**MGAL_10B071292, Proteasome subunit beta, Mytilus galloprovincialis**

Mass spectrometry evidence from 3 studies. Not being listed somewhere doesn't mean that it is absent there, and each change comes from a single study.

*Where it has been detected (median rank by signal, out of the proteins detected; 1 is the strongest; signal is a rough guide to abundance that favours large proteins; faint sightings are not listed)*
hemocytes	rank 370 of 1100 (1 study)
oocytes	rank 750 of 2700 (1 study)
gill	rank 900 of 3600 (1 study)